# Gallus gallus SSBP2 (Single-stranded DNA-binding protein 3)

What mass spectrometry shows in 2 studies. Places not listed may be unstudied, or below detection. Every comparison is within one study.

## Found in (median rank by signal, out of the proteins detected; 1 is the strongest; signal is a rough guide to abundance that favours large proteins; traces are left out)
midbrain	no. 1400 of 5800 (1 study)
chondrogenic micromass culture	no. 2000 of 5900 (1 study)

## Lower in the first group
day 15 vs day 1 of chondrogenic culture — chondrogenic micromass cultures from chicken embryonic limb bud chondroprogenitor cells — quantified only in Day 1 (n=3)
day 6 vs day 1 of chondrogenic culture — chondrogenic micromass cultures from chicken embryonic limb bud chondroprogenitor cells — 1.8× (n=3)